**Rattus norvegicus ENSRNOG00000063707, Ig-like domain-containing protein**

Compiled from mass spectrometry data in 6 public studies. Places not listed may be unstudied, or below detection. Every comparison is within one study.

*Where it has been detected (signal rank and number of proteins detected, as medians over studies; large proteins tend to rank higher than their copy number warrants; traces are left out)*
blood plasma	no. 180 of 670 (2 studies, 66 to 300)
blood	no. 860 of 1400 (1 study)
heart	no. 2600 of 4600 (1 study)

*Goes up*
3 h after oleic acid vs before treatment [lung tissue of rats]: 8× (n=3)
6 h after oleic acid vs before treatment [lung tissue of rats]: 7× (n=3)
cryoapplication spinal cord injury site vs intact (15 h) [spinal cord of adult Sprague-Dawley rats]: 12× (n=2)

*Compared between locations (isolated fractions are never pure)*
defect callus with scaffold vs contralateral bone, non-diabetic rats, 21 days [femoral bone tissue of rats]: 1.6× higher (n=4)
defect callus with scaffold vs contralateral bone, diabetic rats, 21 days [femoral bone tissue of rats]: 1.4× higher (n=4)